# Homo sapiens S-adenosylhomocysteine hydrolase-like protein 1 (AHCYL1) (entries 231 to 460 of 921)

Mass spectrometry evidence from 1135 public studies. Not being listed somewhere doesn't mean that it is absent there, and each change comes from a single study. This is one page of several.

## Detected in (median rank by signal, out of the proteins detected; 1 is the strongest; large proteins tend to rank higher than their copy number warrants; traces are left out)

- bone marrow mesenchymal stromal cells	#1200 of 4800 (2 studies)
- mesenchymal stem cells	#1300 of 6300 (3 studies, 1100 to 2200)
- osteosarcoma cells	#1400 of 7100 (1 study)
- ARPE-19 cells	#1400 of 6600 (2 studies, 1200 to 1600)
- articular chondrocytes	#1500 of 7200 (1 study)
- U-87 MG cells	#1200 of 5200 (4 studies, 370 to 2000)
- low-grade serous ovarian carcinoma cell lines	#1300 of 5500 (1 study)
- pancreatic neuroendocrine neoplasm	#1400 of 7000 (1 study)
- CCRF-CEM cells	#1000 of 3600 (1 study)
- HSB-2 cells	#990 of 3300 (1 study)
- PEER cells	#1000 of 3400 (1 study)
- U251 cells	#1300 of 5400 (3 studies, 900 to 1700)
- DAOY cells	#1300 of 5900 (2 studies, 1100 to 1600)
- HUVEC-CS cells	#1300 of 5900 (1 study)
- neural progenitor cells	#1500 of 7300 (3 studies, 390 to 1700)
- internal thoracic artery endothelial cells	#950 of 3000 (1 study)
- OPM-2 cells	#1600 of 8100 (1 study)
- T-ALL cells	#1500 of 7500 (1 study)
- lung tumor	#1200 of 4700 (5 studies, 510 to 3300)
- BT12 cells	#850 of 2400 (1 study)
- KCNR cells	#1600 of 8700 (1 study)
- retina	#1100 of 4100 (2 studies, 950 to 1300)
- JeKo-1 cells	#1300 of 5500 (1 study)
- Jurkat cells	#1400 of 5900 (14 studies, middle half 1000 to 2000)
- 2102Ep cells	#990 of 3200 (1 study)
- HFF-1 cells	#1200 of 4700 (4 studies, 1000 to 1800)
- amygdala	#730 of 1700 (1 study)
- UMRC-2 cells	#860 of 2400 (1 study)
- EGI-1 cells	#1300 of 5800 (1 study)
- SEM cells	#1600 of 8100 (1 study)
- patient-derived glioblastoma cells	#1100 of 4100 (1 study)
- LOUCY cells	#1100 of 3600 (1 study)
- breast	#1400 of 5900 (3 studies, 1200 to 2600)
- LN-229 cells	#950 of 2900 (1 study)
- synovial membrane	#1500 of 7000 (1 study)
- A549 cells	#1400 of 6400 (25 studies, middle half 940 to 2100)
- prostate	#900 of 2500 (3 studies, 760 to 1400)
- trigeminal ganglion	#850 of 2300 (1 study)
- differentiated neurons	#1000 of 3200 (1 study)
- PC-3 cells	#1400 of 6400 (9 studies, middle half 1300 to 1700)
- HCA2 fibroblasts	#800 of 2000 (1 study)
- memory T cells	#1300 of 5500 (1 study)
- pluripotent stem cell-derived neurons	#1100 of 4100 (1 study)
- MOLT-4 cells	#1300 of 5600 (2 studies, 840 to 1800)
- anterior lens capsule	#1300 of 5500 (1 study)
- 3D bone model	#1000 of 3300 (1 study)
- epithelium overlying fibroblastic foci	#910 of 2500 (1 study)
- Ewing sarcoma cells	#1500 of 7300 (1 study)
- skin organoid epidermis	#1500 of 7100 (1 study)
- SUM159PT cells	#1500 of 6400 (3 studies, 1200 to 2600)
- RD cells (Homo sapiens with Enterovirus A71)	#930 of 2600 (1 study)
- RKO cells	#1400 of 5900 (7 studies, 910 to 2500)
- macrophages	#1100 of 3600 (2 studies, 580 to 1600)
- induced pluripotent stem cells	#1600 of 7300 (18 studies, middle half 1100 to 2300)
- jejunal enteroids	#1500 of 6700 (1 study)
- 22Rv1 cells	#1400 of 5600 (6 studies, 830 to 3900)
- exocrine pancreas	#1400 of 5800 (2 studies, 550 to 2300)
- trophectoderm-like cells	#1700 of 8600 (1 study)
- mature monocyte-derived dendritic cells	#1100 of 3800 (1 study)
- HEK293 cells	#1400 of 6000 (40 studies, middle half 1100 to 1900)
- SH-SY5Y cells	#1600 of 7500 (13 studies, middle half 1200 to 2800)
- TIG-3 cells	#1500 of 6700 (1 study)
- cortical organoids	#1300 of 4900 (4 studies, 680 to 1500)
- SaOS-2 cells	#1400 of 5400 (2 studies, 860 to 1900)
- 1321N1 cells	#2000 of 11000 (1 study)
- uterine fluid	#930 of 2400 (1 study)
- myoblasts	#1100 of 3400 (1 study)
- U2OS cells	#1400 of 5400 (17 studies, middle half 1000 to 1800)
- MDA-MB-468 cells	#1500 of 6200 (4 studies, 620 to 2400)
- iPSC-derived retinal pigment epithelium	#1700 of 7600 (1 study)
- Ramos cells	#1400 of 5500 (4 studies, 690 to 1600)
- mobilized peripheral blood CD34+ cells	#1700 of 8300 (1 study)
- SK-MEL-2 cells	#1500 of 6600 (1 study)
- VCaP cells	#1600 of 7100 (1 study)
- liver metastasis	#1600 of 7000 (1 study)
- OKF6/TERT1 cells	#1200 of 4100 (1 study)
- cholangiocytes	#1700 of 7500 (1 study)
- stem cell-derived cerebral organoids	#1400 of 5600 (1 study)
- MOLM-13 cells	#1700 of 7600 (2 studies, 1300 to 2000)
- iPSC-derived macrophages	#1400 of 5300 (3 studies, 920 to 1500)
- skin fibroblasts	#1300 of 4300 (8 studies, middle half 990 to 1600)
- Huh-7 Lunet cells	#1000 of 2700 (1 study)
- HEK293T cells	#1400 of 5500 (39 studies, middle half 1100 to 1900)
- pancreatic stellate cells	#1300 of 4200 (1 study)
- Ewing sarcoma xenograft tumors (Homo sapiens with Mus musculus)	#1500 of 5600 (1 study)
- SUP-T1 cells	#1100 of 3100 (1 study)
- duodenum	#760 of 1500 (1 study)
- SK-N-BE(2) cells	#1600 of 6800 (2 studies, 1400 to 1800)
- cervical squamous cell carcinoma cells	#1600 of 6300 (1 study)
- neuroepithelial stem cells	#1100 of 3200 (1 study)
- B-ALL cells	#840 of 1800 (1 study)
- lung	#1200 of 3400 (7 studies, 820 to 2100)
- SW48 cells	#1200 of 3400 (1 study)
- Caco-2 cells	#1500 of 6000 (4 studies, 940 to 4200)
- HPB-ALL cells	#1100 of 3200 (1 study)
- A375R cells	#1500 of 5600 (1 study)
- JJN-3 cells	#1800 of 8400 (1 study)
- cultured cancer cells	#1800 of 8300 (1 study)
- bone marrow mesenchymal stem cells	#1500 of 5500 (2 studies, 980 to 2000)
- HEL92.1.7 cells	#1500 of 5800 (1 study)
- MAST109 cells	#1900 of 8700 (1 study)
- colorectal cancer organoids	#1600 of 6300 (2 studies)
- HaCaT cells (Homo sapiens with Human alphaherpesvirus 1)	#1500 of 5800 (1 study)
- HBEC3-KT cells	#1400 of 4600 (1 study)
- myoblasts (Homo sapiens with Zika virus)	#1200 of 3300 (1 study)
- RC-K8 cells	#1800 of 7800 (1 study)
- THP-1 cells	#1400 of 5000 (16 studies, middle half 1000 to 2100)
- blood	#1200 of 3400 (1 study)
- MOLT-16 cells	#1200 of 3400 (1 study)
- naive T cells	#1500 of 5400 (1 study)
- hepatic progenitor cells	#1200 of 3400 (1 study)
- giant cell tumor of bone cells	#1700 of 7000 (1 study)
- platelets	#1200 of 3500 (3 studies, 650 to 1700)
- glioblastoma stem cells	#1100 of 2900 (2 studies, 900 to 1300)
- EA.hy926 cells	#1800 of 7900 (2 studies, 1400 to 2300)
- intestinal organoid monolayers (Homo sapiens with microbial community)	#1600 of 6300 (1 study)
- melanoma	#1600 of 6100 (2 studies, 1400 to 1800)
- Capan-2 cells	#1200 of 3700 (2 studies, 880 to 1600)
- A2780 cells	#1800 of 7600 (2 studies, 1700 to 1900)
- BEAS-2B cells	#1500 of 5100 (2 studies, 1100 to 1900)
- leukemic stem/progenitor cells	#1800 of 7800 (1 study)
- colorectal tumor	#1600 of 6100 (3 studies, 55 to 1800)
- colon submucosa/wall	#1100 of 3000 (1 study)
- MDA-MB-231 cells	#1400 of 4900 (30 studies, middle half 1100 to 1800)
- OE33 cells	#1500 of 5500 (1 study)
- P12-ICHIKAWA cells	#1200 of 3300 (1 study)
- neuroblastoma cells	#1300 of 3800 (1 study)
- esophageal epithelium	#1000 of 2500 (1 study)
- NB1 cells	#1900 of 8300 (2 studies, 1300 to 2500)
- granulosa cells	#1400 of 4200 (2 studies, 1300 to 1500)
- BT-549 cells	#1600 of 5900 (4 studies, 950 to 1800)
- U1 cells (Homo sapiens with Human immunodeficiency virus 1)	#1700 of 6400 (1 study)
- T47D cells	#1400 of 4300 (8 studies, middle half 960 to 1700)
- monocyte-derived mature dendritic cells	#1300 of 3900 (1 study)
- bone marrow plasma cells	#1100 of 2800 (1 study)
- HPAC cells	#1400 of 4300 (2 studies, 1300 to 1500)
- SF188 cells	#1100 of 2800 (1 study)
- fibroblasts	#1600 of 5700 (6 studies, 460 to 2300)
- DLD-1 cells	#1400 of 4600 (7 studies, 850 to 1800)
- cortical plate	#1100 of 2600 (1 study)
- A375 cells	#1700 of 6000 (11 studies, middle half 920 to 2000)
- organotypic epidermis	#1700 of 6700 (1 study)
- endometrium	#1300 of 4000 (1 study)
- WPMY-1 cells	#1200 of 3100 (1 study)
- T-REx-293 cells	#1500 of 5200 (1 study)
- CD8+ CAR-T cells	#1700 of 6400 (1 study)
- LPS141 cells	#1700 of 6600 (1 study)
- kidney tubules	#1500 of 5000 (1 study)
- dermal fibroblasts	#1600 of 5300 (10 studies, middle half 1400 to 2000)
- RPTEC/TERT1 cells	#1400 of 4000 (1 study)
- ovary	#1300 of 3600 (2 studies, 1200 to 1400)
- A549-ACE2 cells	#1600 of 5700 (3 studies, 930 to 2000)
- monocyte-derived mature dendritic cells (Homo sapiens with Human alphaherpesvirus 2)	#1300 of 3900 (1 study)
- MFM223 and MDA-MB-231 cells	#1800 of 6900 (1 study)
- COR-L24 cells	#2000 of 8500 (1 study)
- HMC3 cells	#2000 of 8200 (1 study)
- placenta barrier model	#1800 of 7000 (1 study)
- H441 cells	#1900 of 7700 (2 studies, 1600 to 2300)
- A549-ACE2 cells (Homo sapiens with Severe acute respiratory syndrome coronavirus 2)	#1700 of 5700 (3 studies, 1100 to 2200)
- skin	#1300 of 3600 (6 studies, 1100 to 1700)
- adipose-derived stem cells	#1200 of 3100 (1 study)
- liver	#1500 of 4800 (17 studies, middle half 1400 to 1900)
- H460 cells	#1500 of 4800 (2 studies, 1300 to 1700)
- SW1710 cells	#1100 of 2500 (1 study)
- SUIT-2 cells	#1100 of 2500 (1 study)
- QBI-293 cells	#1800 of 7000 (1 study)
- SK-N-SH cells (Homo sapiens with Severe acute respiratory syndrome coronavirus 2)	#1500 of 4600 (1 study)
- head and neck squamous cell carcinoma tumor	#2100 of 9200 (1 study)
- MCF-7 cells	#1600 of 5400 (25 studies, middle half 1300 to 1800)
- proximal tubular epithelial cells	#1800 of 6400 (1 study)
- Mast97 cells	#2100 of 8700 (1 study)
- THP-1 macrophages	#1600 of 5200 (6 studies, 500 to 1900)
- B cells	#1600 of 4900 (2 studies, 850 to 2300)
- RPE1 cells	#1400 of 3800 (4 studies, 780 to 1800)
- RCC4 cells	#1800 of 6300 (1 study)
- Hs 766T cells	#1200 of 2700 (1 study)
- HFFF-TERT fibroblasts	#1900 of 6900 (2 studies, 1700 to 2000)
- PSN1 cells	#2100 of 8900 (1 study)
- liver sinusoidal endothelial cells	#1900 of 6800 (1 study)
- kidney	#1300 of 3200 (7 studies, 140 to 3400)
- Panc-1 cells	#1800 of 6200 (6 studies, 1300 to 3300)
- T cells	#1400 of 4000 (5 studies, 180 to 2200)
- tonsil	#1600 of 5000 (1 study)
- THP-1 macrophages (Homo sapiens with Vaccinia virus)	#1900 of 7200 (1 study)
- cartilage chondrocytes	#1300 of 3100 (1 study)
- CFPAC-1 cells	#1100 of 2300 (1 study)
- PL-21 cells	#1700 of 5700 (1 study)
- HepaRG cells	#1100 of 2200 (3 studies, 890 to 1200)
- HFF-1 cells (Homo sapiens with Human betaherpesvirus 5)	#1600 of 5100 (1 study)
- monocyte-derived mature dendritic cells (Homo sapiens with Human alphaherpesvirus 1)	#1400 of 3900 (1 study)
- THP-1 cells (Homo sapiens with Semliki Forest virus)	#1600 of 4900 (1 study)
- mature monocyte-derived dendritic cells (Homo sapiens with human herpesvirus 2)	#1400 of 3800 (1 study)
- HK-2 cells	#1600 of 4600 (2 studies, 1500 to 1600)
- keratinocytes	#1500 of 4000 (5 studies, 1300 to 1800)
- ML-2 cells	#1800 of 5800 (1 study)
- OCI-AML2 cells	#1500 of 4400 (2 studies, 1300 to 1700)
- SK-N-BE(2)-C cells	#1600 of 4700 (1 study)
- HFFF-TERT fibroblasts (Homo sapiens with Vaccinia virus)	#1900 of 6900 (2 studies, 1800 to 2100)
- BeWo b30 cells	#1500 of 4000 (1 study)
- mature monocyte-derived dendritic cells (Homo sapiens with human herpesvirus 1)	#1400 of 3800 (1 study)
- colon mucosa	#1600 of 4600 (2 studies, 640 to 2500)
- esophagus	#1800 of 5900 (2 studies, 1100 to 2600)
- HAP1 cells	#2000 of 7000 (9 studies, middle half 1400 to 2200)
- thymus	#1300 of 3100 (1 study)
- mesangial cells	#2000 of 6800 (1 study)
- Flp-In 293 cells	#2100 of 7700 (1 study)
- bile	#1100 of 2000 (2 studies, 900 to 1200)
- blood neutrophils	#1500 of 4100 (5 studies, 520 to 3300)
- BJ fibroblasts	#1200 of 2500 (1 study)
- pancreatic tumor stroma	#1000 of 1900 (1 study)
- AC16 cells	#1900 of 6500 (2 studies, 1600 to 2300)
- urinary bladder	#1600 of 4600 (1 study)
- glomerulus	#1300 of 2900 (2 studies, 1000 to 1600)
- BE(2)-C cells	#1800 of 5400 (2 studies, 1500 to 2100)
- CD3+ T cells	#1300 of 3100 (1 study)
- induced neurons	#2000 of 6700 (4 studies, 620 to 2600)
- right atrium	#1700 of 5200 (2 studies, 1400 to 2100)
- TEX cells	#2000 of 6800 (1 study)
- HT-1080 cells	#2200 of 8500 (2 studies, 1600 to 2800)
- primary hepatocytes	#1800 of 5400 (2 studies, 1500 to 2100)
- RS4;11 cells	#1800 of 5800 (1 study)
- iPS cells	#1500 of 3800 (4 studies, 940 to 1800)
- PC-3 and PC-3M cells	#1200 of 2600 (1 study)
- Tig120 fibroblasts	#1400 of 3500 (1 study)
- peripheral blood leukemia cells	#1800 of 5600 (3 studies, 1800 to 2300)
- NCI-H929 cells	#2300 of 8500 (1 study)
- Huh1 cells	#1900 of 5900 (2 studies, 1500 to 2300)
- SQ20B cells	#1400 of 3200 (1 study)
- ABC-1 cells	#1400 of 3300 (1 study)
- neutrophils	#1600 of 4100 (2 studies, 1400 to 1800)